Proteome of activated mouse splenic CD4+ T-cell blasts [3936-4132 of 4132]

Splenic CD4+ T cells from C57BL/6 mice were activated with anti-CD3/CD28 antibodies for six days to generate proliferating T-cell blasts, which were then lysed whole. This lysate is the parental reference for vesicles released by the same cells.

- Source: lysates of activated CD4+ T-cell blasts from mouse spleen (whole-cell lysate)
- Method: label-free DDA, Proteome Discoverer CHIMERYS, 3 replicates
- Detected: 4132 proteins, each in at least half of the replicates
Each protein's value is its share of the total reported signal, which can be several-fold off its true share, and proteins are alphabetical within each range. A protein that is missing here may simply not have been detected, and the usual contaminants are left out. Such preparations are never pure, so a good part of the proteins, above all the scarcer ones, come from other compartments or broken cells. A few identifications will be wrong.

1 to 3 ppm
gene,description,usual_location
Abtb3,Ankyrin repeat- and BTB/POZ domain-containing protein 3,membrane
Adck1,AarF domain-containing protein kinase 1,mitochondrion
Akr1e2,"1,5-anhydro-D-fructose reductase",cytoplasm
Angel2,Protein angel homolog 2,
Ankmy2,Ankyrin repeat and MYND domain-containing protein 2,cell projection and cilium
Arih2,E3 ubiquitin-protein ligase ARIH2,nucleus and cytoplasm
Arl8a,ADP-ribosylation factor-like protein 8A,late endosome membrane and lysosome
Armh3,Armadillo-like helical domain-containing protein 3,Golgi and cytoplasm
Arrb1,Beta-arrestin-1,cytoplasm and nucleus
Ascc2,Activating signal cointegrator 1 complex subunit 2,nucleus
Atl2,Atlastin-2,endoplasmic reticulum
Atp9b,Probable phospholipid-transporting ATPase IIB,Golgi
Bcam,Basal cell adhesion molecule,cell membrane
Brd3,Bromodomain-containing protein 3,nucleus and chromosome
Brk1,Protein BRICK1,cytoplasm and cytoskeleton
Ccl1,C-C motif chemokine 1,
Ccna2,Cyclin-A2,nucleus and cytoplasm
Ccnh,Cyclin-H,nucleus
Ccnl2,Cyclin-L2,nucleus and nucleoplasm
Cd2bp2,CD2 antigen cytoplasmic tail-binding protein 2,cytoplasm and nucleus
Cdyl,Chromodomain Y-like protein,nucleus and chromosome
Cdyl2,Chromodomain Y-like protein 2,nucleus
Cenpk,Centromere protein K,nucleus and chromosome
Cenpu,Centromere protein U,cytoplasm and nucleus
Cers5,Ceramide synthase 5,endoplasmic reticulum
Clptm1l,Lipid scramblase CLPTM1L,endoplasmic reticulum
Cpne2,Copine-2,cytoplasm and nucleus
Cpt2,"Carnitine O-palmitoyltransferase 2, mitochondrial",mitochondrion
Cradd,Death domain-containing protein CRADD,cytoplasm and nucleus
Creg1,Protein CREG1,secreted
Cryz,Quinone oxidoreductase,cytoplasm
Cstf2t,Cleavage stimulation factor subunit 2 tau variant,nucleus
Ctc1,CST complex subunit CTC1,nucleus and chromosome
Ddx55,ATP-dependent RNA helicase DDX55,nucleus and nucleoplasm
Dennd10,DENN domain-containing protein 10,late endosome
Dgkd,Diacylglycerol kinase delta,cell membrane and membrane
Dhx34,Probable ATP-dependent RNA helicase DHX34,
Dicer1,Endoribonuclease Dicer,cytoplasm
Dnajc17,DnaJ homolog subfamily C member 17,cytoplasm and nucleus
Dtnb,Dystrobrevin beta,cytoplasm and postsynaptic density
Eif4enif1,Eukaryotic translation initiation factor 4E transporter,cytoplasm and nucleus
Eif4g3,Eukaryotic translation initiation factor 4 gamma 3,
Ephx1,Epoxide hydrolase 1,microsome membrane and endoplasmic reticulum
Fadd,FAS-associated death domain protein,cytoplasm
Fam118a,Protein FAM118A,membrane
Fam78a,Protein FAM78A,
Fbxo38,F-box only protein 38,cytoplasm and cytosol
Fcf1,rRNA-processing protein FCF1 homolog,nucleus and nucleolus
Fgr,Tyrosine-protein kinase Fgr,cell membrane and cell projection
Flad1,FAD synthase,cytoplasm
Flvcr1,Choline/ethanolamine transporter FLVCR1,cell membrane and mitochondrion
Fpgs,"Folylpolyglutamate synthase, mitochondrial",mitochondrion and cytoplasm
Frmd8,FERM domain-containing protein 8,cytoplasm and cytosol
Fsd1l,FSD1-like protein,
Ftsj1,tRNA (cytidine(32)/guanosine(34)-2'-O)-methyltransferase,cytoplasm and nucleus
Fuca1,Tissue alpha-L-fucosidase,lysosome
Gaa,Lysosomal alpha-glucosidase,lysosome
Gid8,Glucose-induced degradation protein 8 homolog,cytoplasm and nucleus
Gimap5,GTPase IMAP family member 5,lysosome and endosome
Git1,ARF GTPase-activating protein GIT1,cytoplasm and presynapse
Gna11,Guanine nucleotide-binding protein subunit alpha-11,cell membrane and cytoplasm
Gnaq,Guanine nucleotide-binding protein G(q) subunit alpha,cell membrane and Golgi
Gnpda2,Glucosamine-6-phosphate deaminase 2,cytoplasm
Gpc1,Glypican-1,cell membrane and endosome
Gpc6,Glypican-6,cell membrane and secreted
Gpr132,Probable G-protein coupled receptor 132,cell membrane
Gstz1,Maleylacetoacetate isomerase,cytoplasm
Hbs1l,HBS1-like protein,cytoplasm
Heatr5b,HEAT repeat-containing protein 5B,cytoplasm and perinuclear region
Hirip3,HIRA-interacting protein 3,nucleus
Hmmr,Hyaluronan mediated motility receptor,cell surface and cytoplasm
Htra2,"Serine protease HTRA2, mitochondrial",mitochondrion
Htt,Huntingtin,cytoplasm and nucleus
Hvcn1,Voltage-gated hydrogen channel 1,cell membrane and apical cell membrane
Ifnar2,Interferon alpha/beta receptor 2,cell membrane and secreted
Ilvbl,2-hydroxyacyl-CoA lyase 2,endoplasmic reticulum
Ints2,Integrator complex subunit 2,nucleus and cytoplasm
Ipo13,Importin-13,cytoplasm and nucleus
Itm2a,Integral membrane protein 2A,membrane
Ivns1abp,Influenza virus NS1A-binding protein homolog,cytoplasm and cytoskeleton
Kdm8,Bifunctional peptidase and arginyl-hydroxylase JMJD5,nucleus and chromosome
Klf13,Krueppel-like factor 13,nucleus
Klhl25,Kelch-like protein 25,
Lage3,EKC/KEOPS complex subunit Lage3,cytoplasm and nucleus
Lamtor2,Ragulator complex protein LAMTOR2,late endosome membrane and lysosome
Limk2,LIM domain kinase 2,cytoplasm and cytoskeleton
Lipe,Hormone-sensitive lipase,cell membrane and membrane
Lrrc1,Leucine-rich repeat-containing protein 1,cytoplasm and membrane
Lrrc41,Leucine-rich repeat-containing protein 41,
Lsm1,U6 snRNA-associated Sm-like protein LSm1,cytoplasm and p-body
Maea,E3 ubiquitin-protein transferase MAEA,cytoplasm and nucleus
Map3k1,Mitogen-activated protein kinase kinase kinase 1,
Mapkap1,Target of rapamycin complex 2 subunit MAPKAP1,cell membrane and endoplasmic reticulum
Med23,Mediator of RNA polymerase II transcription subunit 23,nucleus
Mfsd5,Molybdate-anion transporter,cell membrane
Micu2,"Calcium uptake protein 2, mitochondrial",mitochondrion
Mpi,Mannose-6-phosphate isomerase,cytoplasm
Mpp2,MAGUK p55 subfamily member 2,cell projection and dendrite
Mrpl44,Large ribosomal subunit protein mL44,mitochondrion
Mtg1,Mitochondrial ribosome-associated GTPase 1,mitochondrion
Mtmr9,Myotubularin-related protein 9,cytoplasm and cell projection
Mtx2,Metaxin-2,mitochondrion
Mug2,Murinoglobulin-2,secreted
Naga,Alpha-N-acetylgalactosaminidase,lysosome
Ndc1,Nucleoporin NDC1,nucleus and nuclear pore complex
Nelfe,Negative elongation factor E,nucleus and chromosome
Nenf,Neudesin,secreted and extracellular space
Niban2,Protein Niban 2,cytoplasm and cytosol
Nuf2,Kinetochore protein Nuf2,nucleus and chromosome
Nxt1,NTF2-related export protein 1,nucleus and cytoplasm
Otud7b,OTU domain-containing protein 7B,cytoplasm and nucleus
Pak6,Serine/threonine-protein kinase PAK 6,cytoplasm and nucleus
Parp3,Protein mono-ADP-ribosyltransferase PARP3,nucleus and chromosome
Pdcl,Phosducin-like protein,cell projection and cilium
Phf14,PHD finger protein 14,nucleus and chromosome
Plaat3,Phospholipase A and acyltransferase 3,cell membrane and cytoplasm
Ppfia2,Liprin-alpha-2,cytoplasm and cell surface
Ppp4r1,Serine/threonine-protein phosphatase 4 regulatory subunit 1,
Psme4,Proteasome activator complex subunit 4,cytoplasm and cytosol
Pus10,tRNA pseudouridine synthase Pus10,nucleus and cytoplasm
Rab32,Ras-related protein Rab-32,mitochondrion and cytoplasmic vesicle
Rab3d,Ras-related protein Rab-3D,cell membrane
Rabl3,Rab-like protein 3,
Ranbp6,Ran-binding protein 6,cytoplasm and nucleus
Rcbtb1,RCC1 and BTB domain-containing protein 1,nucleus
Rmdn3,Regulator of microtubule dynamics protein 3,mitochondrion and cytoplasm
Rpe,Ribulose-phosphate 3-epimerase,
Rpp14,Ribonuclease P protein subunit p14,nucleus and nucleolus
Sdhaf2,"Succinate dehydrogenase assembly factor 2, mitochondrial",mitochondrion
Sec16a,Protein transport protein Sec16A,endoplasmic reticulum and Golgi
Senp7,Sentrin-specific protease 7,cytoplasm
Sephs2,"Selenide, water dikinase 2",
Sil1,Nucleotide exchange factor SIL1,endoplasmic reticulum
Slc31a1,High affinity copper uptake protein 1,cell membrane and early endosome membrane
Slc44a1,Choline transporter-like protein 1,cell membrane and mitochondrion
Sphk1,Sphingosine kinase 1,cytoplasm and endosome membrane
Sqle,Squalene monooxygenase,microsome membrane and endoplasmic reticulum
Stat2,Signal transducer and activator of transcription 2,cytoplasm and nucleus
Sytl2,Synaptotagmin-like protein 2,melanosome membrane and cell membrane
Tatdn3,Putative deoxyribonuclease TATDN3,nucleus
Tcf7,Transcription factor 7,nucleus
Tent4b,Terminal nucleotidyltransferase 4B,nucleus and nucleolus
Tgm2,Protein-glutamine gamma-glutamyltransferase 2,cytoplasm and cytosol
Ticrr,Treslin,nucleus
Trappc13,Trafficking protein particle complex subunit 13,
Trex1,Three-prime repair exonuclease 1,nucleus and cytoplasm
Trim16,Tripartite motif-containing protein 16,cytoplasm
Trim32,E3 ubiquitin-protein ligase TRIM32,cytoplasm
Trim65,E3 ubiquitin-protein ligase TRIM65,cytoplasm
Trmt11,tRNA (guanine(10)-N(2))-methyltransferase TRMT11,cytoplasm
Tsen34,tRNA-splicing endonuclease subunit Sen34,nucleus and nucleolus
Tsen54,tRNA-splicing endonuclease subunit Sen54,nucleus and nucleolus
Tubb2b,Tubulin beta-2B chain,cytoplasm and cytoskeleton
Ube2j1,Ubiquitin-conjugating enzyme E2 J1,endoplasmic reticulum
Ube4a,Ubiquitin conjugation factor E4 A,cytoplasm
Ubl7,Ubiquitin-like protein 7,
Ubtd1,Ubiquitin domain-containing protein 1,
Use1,Vesicle transport protein USE1,endoplasmic reticulum
Usp28,Ubiquitin carboxyl-terminal hydrolase 28,nucleus and nucleoplasm
Vma12,Vacuolar ATPase assembly protein VMA12,cytoplasmic vesicle and copi-coated vesicle membrane
Vps18,Vacuolar protein sorting-associated protein 18 homolog,late endosome membrane and lysosome
Wdr45b,WD repeat domain phosphoinositide-interacting protein 3,preautophagosomal structure and lysosome
Wdr73,Integrator complex assembly factor WDR73,cytoplasm and cytoskeleton
Zbtb7a,Zinc finger and BTB domain-containing protein 7A,nucleus
Zc3hc1,Zinc finger C3HC-type protein 1,nucleus
Zdhhc8,Palmitoyltransferase ZDHHC8,Golgi and mitochondrion
Zfand1,AN1-type zinc finger protein 1,cytoplasm and stress granule
Znf865,Zinc finger protein 865,nucleus
Znhit6,Box C/D snoRNA protein 1,
Zwint,Outer kinetochore KNL1 complex subunit ZWINT,nucleus and chromosome

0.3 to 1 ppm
gene,description,usual_location
Ankrd10,Ankyrin repeat domain-containing protein 10,
B4galt5,"Beta-1,4-galactosyltransferase 5",Golgi
Chmp5,Charged multivesicular body protein 5,cytoplasm and cytosol
Churc1,Protein Churchill,
Commd9,COMM domain-containing protein 9,nucleus and cytoplasmic vesicle
Dnph1,5-hydroxymethyl-dUMP N-hydrolase,cytoplasm and nucleus
Dtd2,D-aminoacyl-tRNA deacylase 2,cytoplasm
Galt,Galactose-1-phosphate uridylyltransferase,
Gga3,ADP-ribosylation factor-binding protein GGA3,Golgi and endosome membrane
Gpn1,GPN-loop GTPase 1,cytoplasm and nucleus
Hacd2,Very-long-chain (3R)-3-hydroxyacyl-CoA dehydratase 2,endoplasmic reticulum
Hdhd5,Haloacid dehalogenase-like hydrolase domain-containing 5,
mt-Nd2,NADH-ubiquinone oxidoreductase chain 2,mitochondrion
Nab1,NGFI-A-binding protein 1,nucleus
Nudt13,"NAD(P)H pyrophosphatase NUDT13, mitochondrial",mitochondrion
Papolg,Poly(A) polymerase gamma,nucleus
Scyl3,Protein-associating with the carboxyl-terminal domain of ezrin,cytoplasm and Golgi
Sfn,14-3-3 protein sigma,cytoplasm and nucleus
Timm10b,Mitochondrial import inner membrane translocase subunit Tim10 B,mitochondrion
Tmem115,Transmembrane protein 115,Golgi
Trappc4,Trafficking protein particle complex subunit 4,postsynaptic cell membrane and Golgi
Usf1,Upstream stimulatory factor 1,nucleus
Utp23,rRNA-processing protein UTP23 homolog,nucleus and nucleolus

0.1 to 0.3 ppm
gene,protein_name,usual_location
Arid4a,AT-rich interactive domain-containing protein 4A,nucleus
H3-3a,Histone H3.3,nucleus and chromosome
Tdrd3,Tudor domain-containing protein 3,cytoplasm and nucleus

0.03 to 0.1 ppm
gene,description,usual_location
Aptx,Aprataxin,nucleus and nucleoplasm